RPS15, Small ribosomal subunit protein uS19 in Sus scrofa

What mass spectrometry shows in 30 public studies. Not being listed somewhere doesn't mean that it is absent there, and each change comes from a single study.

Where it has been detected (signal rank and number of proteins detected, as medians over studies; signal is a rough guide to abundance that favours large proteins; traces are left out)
- pancreas  rank 160 of 6900 (1 study)
- distal colon  rank 200 of 3200 (1 study)
- pancreatic ductal organoids  rank 430 of 8300 (1 study)
- proximal colon  rank 290 of 3500 (1 study)
- cecum  rank 330 of 3500 (1 study)
- stomach fundus  rank 300 of 2400 (1 study)
- stomach pylorus  rank 350 of 3000 (1 study)
- duodenum  rank 380 of 3500 (1 study)
- jejunum  rank 400 of 3500 (1 study)
- ileum  rank 400 of 3300 (1 study)
- monocyte-derived macrophages (Sus scrofa with Suid alphaherpesvirus 1)  rank 110 of 200 (1 study)
- monocyte-derived macrophages  rank 98 of 170 (1 study)
- monocyte-derived macrophages (Sus scrofa with African swine fever virus)  rank 140 of 270 (1 study)
- liver  rank 530 of 3700 (2 studies, 310 to 750)
- left ventricle  rank 670 of 5000 (1 study)
- IPEC-J2 cells (Sus scrofa with Salmonella enterica)  rank 430 of 2100 (1 study)
- heart left ventricle  rank 570 of 3500 (1 study)
- maxillary alveolar bone  rank 220 of 430 (1 study)
- IPEC-J2 cells  rank 510 of 2000 (1 study)
- muscle satellite cells  rank 580 of 2700 (1 study)
- right ventricle  rank 860 of 5000 (1 study)
- left atrium  rank 880 of 5200 (1 study)
- mandibular alveolar bone  rank 260 of 400 (1 study)
- lung  rank 1100 of 6100 (1 study)
- right atrium  rank 1000 of 5200 (1 study)
- anterior pituitary cells  rank 1300 of 6400 (1 study)
- skeletal muscle  rank 730 of 1800 (2 studies, 630 to 830)
- skeletal muscle (thigh)  rank 750 of 1700 (1 study)
- granulosa cells  rank 1200 of 4300 (1 study)
- peripheral blood mononuclear cells  rank 990 of 2800 (1 study)
- pituitary gland  rank 1500 of 6400 (1 study)
- endometrium  rank 1400 of 5100 (1 study)
- breast  rank 920 of 2200 (1 study)
- skeletal muscle (upper arm)  rank 840 of 1600 (1 study)
- kidney  rank 1200 of 3300 (1 study)
- jejunum  rank 790 of 1300 (1 study)
- jejunum (Sus scrofa domesticus with Porcine epidemic diarrhea virus)  rank 810 of 1300 (1 study)
- longissimus dorsi muscle  rank 1600 of 5100 (1 study)
- adenohypophysis  rank 1200 of 2600 (1 study)
- lung lower lobe  rank 1400 of 3200 (1 study)
- fermented sausage (Sus scrofa with Lactococcus lactis)  rank 1300 of 1900 (1 study)
- lung upper lobe  rank 1800 of 2900 (1 study)
- cerebral cortex  rank 2500 of 4600 (1 study)
- caudate nucleus  rank 2900 of 5100 (1 study)

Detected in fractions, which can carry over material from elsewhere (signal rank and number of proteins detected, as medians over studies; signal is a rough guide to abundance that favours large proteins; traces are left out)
- liver, microsomes  rank 70 of 240 (1 study)
- small intestine, extracellular matrix  rank 200 of 700 (1 study)
- liver, microsomes  rank 390 of 1600 (1 study)

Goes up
- liver microsomes of Göttingen minipigs | postnatal day 7 vs adult | 1.6× (n=4)
- liver microsomes of Göttingen minipigs | postnatal day 3 vs adult | 1.7× (n=4)

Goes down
- satellite cells isolated from skeletal muscle of 3-day-old pigs and expanded in culture | differentiated vs proliferating, DMD | 1.5× (n=4)